# Clostridioides difficile ackA – Acetate kinase [Q18B36]

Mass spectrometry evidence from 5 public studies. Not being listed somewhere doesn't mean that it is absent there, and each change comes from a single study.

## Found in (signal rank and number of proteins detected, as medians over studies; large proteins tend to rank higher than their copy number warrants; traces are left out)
spores	rank 43 of 1100 (1 study)
cultured cells (Clostridioides difficile with Agathobacter rectalis)	rank 86 of 1700 (1 study)
cultured cells	rank 110 of 1600 (3 studies, 71 to 120)

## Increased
co-culture with Bifidobacterium longum (separated by transwell membrane, 10 h) vs monoculture [Clostridioides difficile ATCC 9689 cells grown in RCM medium in a transwell bottom chamber]: 1.6× (n=4)